erg-4 (Sterol 24-C-methyltransferase erg-4) in Neurospora crassa [Q9P3R1]

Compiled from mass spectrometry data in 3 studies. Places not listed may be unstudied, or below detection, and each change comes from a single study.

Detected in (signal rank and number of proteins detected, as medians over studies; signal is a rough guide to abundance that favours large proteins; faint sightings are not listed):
• cultured cells  no. 370 of 3200 (2 studies, 220 to 510)
• mycelium  no. 390 of 3600 (1 study)
• conidia  no. 1900 of 3600 (1 study)